**LOC504773, Regakine-1, Bos taurus**

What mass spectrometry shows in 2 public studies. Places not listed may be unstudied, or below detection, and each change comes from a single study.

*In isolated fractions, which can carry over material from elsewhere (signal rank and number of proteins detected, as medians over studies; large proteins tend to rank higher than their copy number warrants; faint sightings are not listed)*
• articular cartilage, culture medium — #17 of 470 (1 study)

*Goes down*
• culture medium of knee articular cartilage explants from 1-2-week-old calves; TNFα/IL-6/sIL-6R cytokines vs untreated: 3.8× (n=3)
• culture medium of knee articular cartilage explants from 1-2-week-old calves; injury plus cytokines vs untreated: 1.8× (n=3)
• culture medium of knee articular cartilage explants from 1-2-week-old calves; dexamethasone vs untreated: 1.8× (n=3)

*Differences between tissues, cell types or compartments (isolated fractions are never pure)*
• Bos taurus decellularized extracellular matrix; endometrium vs oviduct: 3.3× higher (n=10)